**Unconventional myosin-Ic (MYO1C) in Gallus gallus**

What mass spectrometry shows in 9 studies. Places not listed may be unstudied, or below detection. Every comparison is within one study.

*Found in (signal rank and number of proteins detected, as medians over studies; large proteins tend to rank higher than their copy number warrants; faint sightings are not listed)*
- DF-1 cells (Gallus gallus with Infectious bursal disease virus) | rank 230 of 2900 (1 study)
- embryonic fibroblasts | rank 220 of 2300 (1 study)
- DF-1 cells | rank 380 of 2800 (1 study)
- bursa of Fabricius (Gallus gallus with Reticuloendotheliosis virus) | rank 680 of 5600 (1 study)
- liver | rank 1100 of 5300 (1 study)
- DT40 cells | rank 1400 of 5100 (2 studies, 1300 to 1500)
- chondrogenic micromass culture | rank 2100 of 5900 (1 study)
- midbrain | rank 2900 of 5800 (1 study)

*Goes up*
- day 15 vs day 1 of chondrogenic culture, in chondrogenic micromass cultures from chicken embryonic limb bud chondroprogenitor cells: 9.9-fold (n=3)
- day 6 vs day 1 of chondrogenic culture, in chondrogenic micromass cultures from chicken embryonic limb bud chondroprogenitor cells: 3.7-fold (n=3)

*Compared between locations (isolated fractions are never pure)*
- migrasomes (collagen) vs cell body, in Gallus gallus embryo cells: 1.4-fold higher (n=3)
- migrasomes (trypsin) vs cell body, in Gallus gallus embryo cells: 1.4-fold higher (n=2)